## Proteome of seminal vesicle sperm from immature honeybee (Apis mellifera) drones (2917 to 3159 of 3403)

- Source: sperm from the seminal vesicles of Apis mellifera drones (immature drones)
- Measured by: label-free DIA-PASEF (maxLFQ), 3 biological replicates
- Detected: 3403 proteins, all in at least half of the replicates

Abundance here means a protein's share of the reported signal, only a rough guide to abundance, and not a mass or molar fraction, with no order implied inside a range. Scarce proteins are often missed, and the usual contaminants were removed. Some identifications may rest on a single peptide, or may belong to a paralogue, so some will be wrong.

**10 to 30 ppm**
{"gene_or_accession": 100576404, "protein": "Probable helicase with zinc finger domain"}
{"gene_or_accession": 100577876, "protein": "Viral IAP-associated factor homolog"}
{"gene_or_accession": 408371, "protein": "RNA helicase"}
{"gene_or_accession": 408453, "protein": "Cytochrome P450 9e2"}
{"gene_or_accession": 408750, "protein": "Pre-mRNA-processing factor 19"}
{"gene_or_accession": 408819, "protein": "BOS complex subunit TMEM147"}
{"gene_or_accession": 408827, "protein": "Carbonic anhydrase"}
{"gene_or_accession": 408840, "protein": "5'-3' exoribonuclease"}
{"gene_or_accession": 408920, "protein": "Long-chain-fatty-acid--CoA ligase"}
{"gene_or_accession": 409079, "protein": "Eukaryotic translation initiation factor 4E type 3-A"}
{"gene_or_accession": 409225, "protein": "NEDD8-conjugating enzyme Ubc12"}
{"gene_or_accession": 409356, "protein": "Small nuclear ribonucleoprotein-associated protein"}
{"gene_or_accession": 409653, "protein": "RNA-splicing ligase RtcB homolog"}
{"gene_or_accession": 409672, "protein": "Pinin"}
{"gene_or_accession": 409774, "protein": "Proteoglycan Cow"}
{"gene_or_accession": 409955, "protein": "WD40 repeat-containing protein SMU1"}
{"gene_or_accession": 410234, "protein": "UDP-glucuronate decarboxylase"}
{"gene_or_accession": 410235, "protein": "Toll-like receptor Tollo"}
{"gene_or_accession": 410355, "protein": "Translation initiation factor eIF2B subunit beta"}
{"gene_or_accession": 410913, "protein": "Sodium/potassium-transporting ATPase subunit alpha"}
{"gene_or_accession": 411105, "protein": "Luciferin 4-monooxygenase"}
{"gene_or_accession": 411230, "protein": "Zinc finger protein ZPR1"}
{"gene_or_accession": 411890, "protein": "Nucleolysin TIAR"}
{"gene_or_accession": 412067, "protein": "Cysteine and histidine-rich domain-containing protein"}
{"gene_or_accession": 412077, "protein": "SWI/SNF-related matrix-associated actin-dependent regulator of chromatin subfamily E member 1"}
{"gene_or_accession": 412189, "protein": "Phosphopantothenoylcysteine decarboxylase"}
{"gene_or_accession": 413046, "protein": "Sarcolemmal membrane-associated protein"}
{"gene_or_accession": 413117, "protein": "Proton-coupled amino acid transporter-like protein pathetic"}
{"gene_or_accession": 413144, "protein": "Actin-related protein 10 isoform X1"}
{"gene_or_accession": 413489, "protein": "Deoxyribonuclease-2-alpha"}
{"gene_or_accession": 413618, "protein": "Uncharacterized protein LOC413618"}
{"gene_or_accession": 413842, "protein": "Splicing factor U2af 38 kDa subunit"}
{"gene_or_accession": 550854, "protein": "Protein PBDC1"}
{"gene_or_accession": 551090, "protein": "Conserved oligomeric Golgi complex subunit 8"}
{"gene_or_accession": 551185, "protein": "GTP-binding protein 1"}
{"gene_or_accession": 551426, "protein": "Uncharacterized protein LOC551426"}
{"gene_or_accession": 551659, "protein": "non-specific serine/threonine protein kinase"}
{"gene_or_accession": 551890, "protein": "Probable serine incorporator isoform X2"}
{"gene_or_accession": 552204, "protein": "Beta-1,3-glucosyltransferase"}
{"gene_or_accession": 552323, "protein": "Signal recognition particle 14 kDa protein"}
{"gene_or_accession": 552363, "protein": "TBC1 domain family member 23"}
{"gene_or_accession": 552382, "protein": "Alpha-mannosidase"}
{"gene_or_accession": 552447, "protein": "Clavesin-2"}
{"gene_or_accession": 552571, "protein": "Serine/threonine-protein kinase unc-51"}
{"gene_or_accession": 552627, "protein": "Cuticular protein 1 precursor"}
{"gene_or_accession": 552650, "protein": "Uncharacterized protein LOC552650"}
{"gene_or_accession": 685996, "protein": "protein-synthesizing GTPase"}
{"gene_or_accession": 724819, "protein": "Mitotic spindle assembly checkpoint protein MAD1"}
{"gene_or_accession": 725142, "protein": "U6 snRNA-associated Sm-like protein LSm2"}
{"gene_or_accession": 725764, "protein": "Peroxisomal membrane protein PEX16"}
{"gene_or_accession": 725789, "protein": "Ragulator complex protein LAMTOR1"}
{"gene_or_accession": 725925, "protein": "uS12 prolyl 3-hydroxylase"}
{"gene_or_accession": 726616, "protein": "Uncharacterized protein LOC726616"}
{"gene_or_accession": 726731, "protein": "Small ribosomal subunit protein mS26"}
{"gene_or_accession": "A0A650G9E2", "protein": "Cytochrome c oxidase subunit 2"}
{"gene_or_accession": "A0A7M6ULA2", "protein": "Citrate synthase"}
{"gene_or_accession": "A0A7M7FXI0", "protein": "Late endosomal/lysosomal adaptor and MAPK and MTOR activator 4"}
{"gene_or_accession": "A0A7M7FYN2", "protein": "Ubiquitin-like protein 5"}
{"gene_or_accession": "A0A7M7G9W1", "protein": "Uncharacterized protein LOC100577325 isoform X2"}
{"gene_or_accession": "A0A7M7GA59", "protein": "Elongator complex protein 3"}
{"gene_or_accession": "A0A7M7GDW9", "protein": "Lysosomal thioesterase PPT2 homolog isoform X2"}
{"gene_or_accession": "A0A7M7GJC3", "protein": "RNA helicase"}
{"gene_or_accession": "A0A7M7GKQ4", "protein": "Syntenin-1 isoform X2"}
{"gene_or_accession": "A0A7M7GL74", "protein": "Sister chromatid cohesion protein PDS5 homolog B-B isoform X1"}
{"gene_or_accession": "A0A7M7GLY9", "protein": "Squalene cyclase C-terminal domain-containing protein"}
{"gene_or_accession": "A0A7M7GMS6", "protein": "Glycosyl transferase CAP10 domain-containing protein"}
{"gene_or_accession": "A0A7M7GNF0", "protein": "Protein-serine/threonine kinase"}
{"gene_or_accession": "A0A7M7GNN2", "protein": "cAMP-dependent protein kinase type I regulatory subunit isoform X3"}
{"gene_or_accession": "A0A7M7GP29", "protein": "Uncharacterized protein LOC409057 isoform X1"}
{"gene_or_accession": "A0A7M7GPH6", "protein": "Translation initiation factor eIF2B subunit delta"}
{"gene_or_accession": "A0A7M7GPS1", "protein": "COP9 signalosome complex subunit 7b isoform X2"}
{"gene_or_accession": "A0A7M7GRR0", "protein": "GIGYF family protein CG11148 isoform X2"}
{"gene_or_accession": "A0A7M7GSR5", "protein": "Facilitated trehalose transporter Tret1 isoform X1"}
{"gene_or_accession": "A0A7M7GU12", "protein": "Zinc finger FYVE domain-containing protein 9 isoform X4"}
{"gene_or_accession": "A0A7M7GVE2", "protein": "Serine/threonine-protein phosphatase 4 regulatory subunit 3 isoform X1"}
{"gene_or_accession": "A0A7M7GVW9", "protein": "Protein HID1 isoform X1"}
{"gene_or_accession": "A0A7M7GW82", "protein": "MOB kinase activator 1B isoform X1"}
{"gene_or_accession": "A0A7M7GWK8", "protein": "HMG box-containing protein 4 isoform X3"}
{"gene_or_accession": "A0A7M7GXA8", "protein": "Uncharacterized protein LOC552044 isoform X1"}
{"gene_or_accession": "A0A7M7GXJ2", "protein": "Ankyrin repeat and LEM domain-containing protein 2 isoform X1"}
{"gene_or_accession": "A0A7M7GXS1", "protein": "N-acetylneuraminate 9-O-acetyltransferase isoform X4"}
{"gene_or_accession": "A0A7M7GYZ4", "protein": "Zinc finger matrin-type protein CG9776 isoform X3"}
{"gene_or_accession": "A0A7M7GZ62", "protein": "Tetraspanin"}
{"gene_or_accession": "A0A7M7GZX7", "protein": "TBC1 domain family member 20 isoform X1"}
{"gene_or_accession": "A0A7M7H0B5", "protein": "tRNA modification GTPase GTPBP3, mitochondrial isoform X1"}
{"gene_or_accession": "A0A7M7H0D8", "protein": "Chromatin complexes subunit BAP18 isoform X1"}
{"gene_or_accession": "A0A7M7H1F6", "protein": "Nuclear cap-binding protein subunit 1"}
{"gene_or_accession": "A0A7M7H251", "protein": "Uncharacterized protein LOC724481 isoform X1"}
{"gene_or_accession": "A0A7M7H2K7", "protein": "5'-nucleotidase domain-containing protein 3 isoform X1"}
{"gene_or_accession": "A0A7M7H3W3", "protein": "Essential MCU regulator, mitochondrial"}
{"gene_or_accession": "A0A7M7H5G9", "protein": "Monoacylglycerol lipase ABHD12 isoform X2"}
{"gene_or_accession": "A0A7M7H696", "protein": "Sorting nexin-4 isoform X2"}
{"gene_or_accession": "A0A7M7IEP8", "protein": "C2H2-type domain-containing protein"}
{"gene_or_accession": "A0A7M7IFG9", "protein": "CCR4-NOT transcription complex subunit 7"}
{"gene_or_accession": "A0A7M7IFP7", "protein": "Transcription initiation factor TFIID subunit 4 isoform X3"}
{"gene_or_accession": "A0A7M7IHP0", "protein": "Solute carrier organic anion transporter family member"}
{"gene_or_accession": "A0A7M7IIE6", "protein": "CSN12-like protein"}
{"gene_or_accession": "A0A7M7IJC9", "protein": "mitogen-activated protein kinase"}
{"gene_or_accession": "A0A7M7IK12", "protein": "Mevalonate kinase"}
{"gene_or_accession": "A0A7M7IKA6", "protein": "Venom acid phosphatase Acph-1"}
{"gene_or_accession": "A0A7M7IRM2", "protein": "Uncharacterized protein LOC107965557 isoform X2"}
{"gene_or_accession": "A0A7M7KYP2", "protein": "Proton-coupled zinc antiporter SLC30A9, mitochondrial"}
{"gene_or_accession": "A0A7M7L2Q0", "protein": "non-specific serine/threonine protein kinase"}
{"gene_or_accession": "A0A7M7L6J3", "protein": "NEDD8-activating enzyme E1 catalytic subunit"}
{"gene_or_accession": "A0A7M7LNW5", "protein": "RNA pseudouridylate synthase domain-containing protein 2 isoform X1"}
{"gene_or_accession": "A0A7M7LQP6", "protein": "Methylthioribose-1-phosphate isomerase"}
{"gene_or_accession": "A0A7M7MQ25", "protein": "N-alpha-acetyltransferase 20"}
{"gene_or_accession": "A0A7M7MQM3", "protein": "Spermatogenesis-associated protein 20"}
{"gene_or_accession": "A0A7M7MR19", "protein": "Transcription initiation factor TFIID subunit 6"}
{"gene_or_accession": "A0A7M7MRX9", "protein": "Zinc transporter ZIP9 isoform X2"}
{"gene_or_accession": "A0A7M7MTX9", "protein": "Exuperantia SAM-like domain-containing protein"}
{"gene_or_accession": "A0A7M7R3P7", "protein": "cAMP-dependent protein kinase catalytic subunit"}
{"gene_or_accession": "A0A7M7R3T8", "protein": "COMM domain-containing protein 4"}
{"gene_or_accession": "A0A7M7R7H2", "protein": "F-box-like/WD repeat-containing protein TBL1XR1"}
{"gene_or_accession": "A0A7M7R7P9", "protein": "Microtubule-associated proteins 1A/1B light chain 3A"}
{"gene_or_accession": "A0A7M7RBC3", "protein": "Endoribonuclease"}
{"gene_or_accession": "A0A7M7RDP7", "protein": "UbiA prenyltransferase domain-containing protein 1 homolog"}
{"gene_or_accession": "A0A7M7RDX0", "protein": "Uncharacterized protein LOC552067"}
{"gene_or_accession": "A0A7M7TF66", "protein": "Nischarin"}
{"gene_or_accession": "A0A8U0YTZ7", "protein": "RNA helicase"}
{"gene_or_accession": "AChE-1", "protein": "Carboxylic ester hydrolase"}
{"gene_or_accession": "Hbg2", "protein": "alpha-glucosidase"}
{"gene_or_accession": "LOC100576217", "protein": "adenylate cyclase type 10"}
{"gene_or_accession": "LOC100576286", "protein": "26S proteasome non-ATPase regulatory subunit 6-like"}
{"gene_or_accession": "LOC100576818", "protein": "dolichyl-phosphate beta-glucosyltransferase"}
{"gene_or_accession": "LOC100576876", "protein": "Uncharacterized protein LOC100576876 isoform X2"}
{"gene_or_accession": "LOC100577081", "protein": "Dihydroorotate dehydrogenase (quinone), mitochondrial"}
{"gene_or_accession": "LOC100577602", "protein": "LOW QUALITY PROTEIN: uncharacterized protein LOC100577602"}
{"gene_or_accession": "LOC100577823", "protein": "Uncharacterized protein LOC100577823 isoform X2"}
{"gene_or_accession": "LOC100578226", "protein": "Zinc finger protein GLI1"}
{"gene_or_accession": "LOC100578548", "protein": "Uncharacterized protein LOC100578548"}
{"gene_or_accession": "LOC100578651", "protein": "Uncharacterized protein LOC100578651"}
{"gene_or_accession": "LOC100578744", "protein": "Apolipoprotein D"}
{"gene_or_accession": "LOC102654078", "protein": "Uncharacterized protein LOC102654078"}
{"gene_or_accession": "LOC102654159", "protein": "DnaJ homolog subfamily C member 18-like"}
{"gene_or_accession": "LOC102655126", "protein": "Uncharacterized protein LOC102655126 isoform X3"}
{"gene_or_accession": "LOC102655247", "protein": "Uncharacterized protein LOC102655247"}
{"gene_or_accession": "LOC102655259", "protein": "5-methylcytosine rRNA methyltransferase NSUN4"}
{"gene_or_accession": "LOC102655612", "protein": "tRNA (guanine(37)-N1)-methyltransferase"}
{"gene_or_accession": "LOC102656685", "protein": "Large ribosomal subunit protein mL42"}
{"gene_or_accession": "LOC107964839", "protein": "Uncharacterized protein LOC107964839 isoform X1"}
{"gene_or_accession": "LOC113218566", "protein": "ER lumen protein-retaining receptor"}
{"gene_or_accession": "LOC113218850", "protein": "Alpha-endosulfine"}
{"gene_or_accession": "LOC113219136", "protein": "Transmembrane protein 177"}
{"gene_or_accession": "LOC408457", "protein": "Protein LSM12 homolog A isoform X2"}
{"gene_or_accession": "LOC408464", "protein": "Protein HGV2"}
{"gene_or_accession": "LOC408625", "protein": "Nuclear pore complex protein Nup85"}
{"gene_or_accession": "LOC408732", "protein": "Uncharacterized protein LOC408732"}
{"gene_or_accession": "LOC408785", "protein": "Protein-L-isoaspartate O-methyltransferase"}
{"gene_or_accession": "LOC408842", "protein": "Transportin-1"}
{"gene_or_accession": "LOC408869", "protein": "Lissencephaly-1 homolog"}
{"gene_or_accession": "LOC408989", "protein": "Putative glycerol kinase 5"}
{"gene_or_accession": "LOC409036", "protein": "GTP-binding protein Rheb homolog"}
{"gene_or_accession": "LOC409144", "protein": "Chloride channel protein"}
{"gene_or_accession": "LOC409261", "protein": "glycerol kinase"}
{"gene_or_accession": "LOC409335", "protein": "Probable serine hydrolase isoform X2"}
{"gene_or_accession": "LOC409353", "protein": "WD repeat-containing protein 43"}
{"gene_or_accession": "LOC409393", "protein": "Serine/threonine-protein kinase TOR"}
{"gene_or_accession": "LOC409408", "protein": "Nuclear valosin-containing protein-like"}
{"gene_or_accession": "LOC409564", "protein": "Ubiquitin conjugation factor E4 A"}
{"gene_or_accession": "LOC409628", "protein": "Neutral ceramidase"}
{"gene_or_accession": "LOC409717", "protein": "MOG interacting and ectopic P-granules protein 1"}
{"gene_or_accession": "LOC409727", "protein": "Kinesin-like protein"}
{"gene_or_accession": "LOC409748", "protein": "Protein kinase C and casein kinase substrate in neurons protein 2 isoform X5"}
{"gene_or_accession": "LOC409765", "protein": "Actin-related protein 6 isoform X2"}
{"gene_or_accession": "LOC409780", "protein": "CUGBP Elav-like family member 2 isoform X18"}
{"gene_or_accession": "LOC409839", "protein": "Regulator of nonsense transcripts 1"}
{"gene_or_accession": "LOC409872", "protein": "TRPL translocation defect protein 14 isoform X2"}
{"gene_or_accession": "LOC409993", "protein": "5'-3' exoribonuclease 1"}
{"gene_or_accession": "LOC410078", "protein": "Echinoderm microtubule-associated protein-like 2 isoform X7"}
{"gene_or_accession": "LOC410127", "protein": "Rho guanine nucleotide exchange factor 11 isoform X4"}
{"gene_or_accession": "LOC410178", "protein": "Disks large homolog 5 isoform X2"}
{"gene_or_accession": "LOC410233", "protein": "Extracellular sulfatase SULF-1 homolog isoform X1"}
{"gene_or_accession": "LOC410683", "protein": "Sodium-coupled monocarboxylate transporter 2"}
{"gene_or_accession": "LOC410771", "protein": "WD repeat-containing protein 47 isoform X2"}
{"gene_or_accession": "LOC410894", "protein": "Chymotrypsin-1"}
{"gene_or_accession": "LOC410904", "protein": "Formin-like protein CG32138 isoform X1"}
{"gene_or_accession": "LOC411060", "protein": "DnaJ homolog subfamily C member 13 isoform X1"}
{"gene_or_accession": "LOC411474", "protein": "Nucleoporin NUP188 homolog"}
{"gene_or_accession": "LOC411488", "protein": "Glycogen debranching enzyme"}
{"gene_or_accession": "LOC411599", "protein": "Uridine phosphorylase 1 isoform X2"}
{"gene_or_accession": "LOC411617", "protein": "Inactive rhomboid protein 1"}
{"gene_or_accession": "LOC411715", "protein": "Phospholipase D3 isoform X2"}
{"gene_or_accession": "LOC411772", "protein": "Y+L amino acid transporter 2 isoform X1"}
{"gene_or_accession": "LOC412573", "protein": "Phosphodiesterase"}
{"gene_or_accession": "LOC412667", "protein": "Proto-oncogene tyrosine-protein kinase receptor Ret isoform X2"}
{"gene_or_accession": "LOC412749", "protein": "Iron-sulfur clusters transporter ABCB7, mitochondrial"}
{"gene_or_accession": "LOC412835", "protein": "Nucleoporin NUP35"}
{"gene_or_accession": "LOC413331", "protein": "DENN domain-containing protein 4C isoform X1"}
{"gene_or_accession": "LOC413390", "protein": "ATP-binding cassette sub-family F member 1"}
{"gene_or_accession": "LOC413481", "protein": "Probable chitinase 10"}
{"gene_or_accession": "LOC413508", "protein": "RNA-binding protein Rsf1"}
{"gene_or_accession": "LOC413638", "protein": "RNA-binding protein fusilli"}
{"gene_or_accession": "LOC413680", "protein": "Epsin-2 isoform X7"}
{"gene_or_accession": "LOC550822", "protein": "Egalitarian protein homolog"}
{"gene_or_accession": "LOC550970", "protein": "Lysophosphatidylcholine acyltransferase isoform X1"}
{"gene_or_accession": "LOC551106", "protein": "Ubiquitin-fold modifier-conjugating enzyme 1"}
{"gene_or_accession": "LOC551214", "protein": "Uncharacterized protein LOC551214 isoform X1"}
{"gene_or_accession": "LOC551231", "protein": "Phosphatidate cytidylyltransferase"}
{"gene_or_accession": "LOC551425", "protein": "protein O-GlcNAc transferase"}
{"gene_or_accession": "LOC551476", "protein": "asparagine--tRNA ligase"}
{"gene_or_accession": "LOC551576", "protein": "Exocyst complex component 7"}
{"gene_or_accession": "LOC551581", "protein": "N-acetylgalactosamine kinase isoform X1"}
{"gene_or_accession": "LOC551687", "protein": "Alkaline phosphatase"}
{"gene_or_accession": "LOC551705", "protein": "Hyccin isoform X1"}
{"gene_or_accession": "LOC551736", "protein": "Nephrin isoform X4"}
{"gene_or_accession": "LOC551770", "protein": "Cytosolic purine 5'-nucleotidase isoform X2"}
{"gene_or_accession": "LOC552015", "protein": "ATPase N2B"}
{"gene_or_accession": "LOC552312", "protein": "RAD50-interacting protein 1 isoform X2"}
{"gene_or_accession": "LOC552459", "protein": "Glycine-rich cell wall structural protein 1 isoform X4"}
{"gene_or_accession": "LOC552479", "protein": "Protein draper isoform X2"}
{"gene_or_accession": "LOC552527", "protein": "Cell division cycle 5-like protein"}
{"gene_or_accession": "LOC552588", "protein": "Lipase"}
{"gene_or_accession": "LOC552620", "protein": "Oxysterol-binding protein"}
{"gene_or_accession": "LOC552691", "protein": "non-specific serine/threonine protein kinase"}
{"gene_or_accession": "LOC552824", "protein": "Actin-like protein 6B"}
{"gene_or_accession": "LOC552845", "protein": "Vacuolar protein sorting-associated protein 51 homolog"}
{"gene_or_accession": "LOC724308", "protein": "trypsin"}
{"gene_or_accession": "LOC725318", "protein": "Transmembrane protein 114 isoform X2"}
{"gene_or_accession": "LOC725336", "protein": "Longitudinals lacking protein, isoforms A/B/D/L isoform X1"}
{"gene_or_accession": "LOC725591", "protein": "Protein crumbs isoform X2"}
{"gene_or_accession": "LOC725617", "protein": "Sodium-coupled monocarboxylate transporter 1 isoform X2"}
{"gene_or_accession": "LOC725646", "protein": "N-acetylneuraminate lyase"}
{"gene_or_accession": "LOC725662", "protein": "Uncharacterized protein LOC725662 isoform X1"}
{"gene_or_accession": "LOC725897", "protein": "Syntaxin-16"}
{"gene_or_accession": "LOC725938", "protein": "Histone deacetylase 6 isoform X1"}
{"gene_or_accession": "LOC725942", "protein": "Glutathione S-transferase 1-1"}
{"gene_or_accession": "LOC726323", "protein": "Uncharacterized protein LOC726323 isoform X2"}
{"gene_or_accession": "LOC726325", "protein": "Uncharacterized protein LOC726325"}
{"gene_or_accession": "LOC726482", "protein": "Ubiquitin carboxyl-terminal hydrolase"}
{"gene_or_accession": "LOC726582", "protein": "Prominin-like protein isoform X5"}
{"gene_or_accession": "LOC726667", "protein": "Armadillo repeat-containing protein 8"}
{"gene_or_accession": "LOC726683", "protein": "Myosin-VIIa isoform X2"}
{"gene_or_accession": "LOC726690", "protein": "Probable cytochrome P450 6a14"}
{"gene_or_accession": "LOC726822", "protein": "Geranylgeranyl transferase type-2 subunit beta"}
{"gene_or_accession": "LOC726929", "protein": "Hedgehog protein"}
{"gene_or_accession": "LOC727116", "protein": "Uncharacterized protein LOC727116"}
{"gene_or_accession": "LOC727144", "protein": "Tether containing UBX domain for GLUT4"}
{"gene_or_accession": "LOC727239", "protein": "Uncharacterized protein LOC727239"}
{"gene_or_accession": "LOC727299", "protein": "Probable splicing factor, arginine/serine-rich 7"}
{"gene_or_accession": "Mrjp1", "protein": "Major royal jelly protein 1"}
{"gene_or_accession": "Slc35b1", "protein": "Solute carrier family 35 member B1"}
{"gene_or_accession": "Ube2g1", "protein": "E2 ubiquitin-conjugating enzyme"}